Title: Neurospora crassa cyn1 Cyanate hydratase

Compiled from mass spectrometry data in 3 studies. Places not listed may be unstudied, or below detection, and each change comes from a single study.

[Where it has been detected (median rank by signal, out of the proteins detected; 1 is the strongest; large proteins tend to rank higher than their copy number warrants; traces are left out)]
- conidia [no. 720 of 3600 (1 study)]
- mycelium [no. 1100 of 3600 (1 study)]
- cultured cells [no. 1300 of 3200 (2 studies, 1200 to 1400)]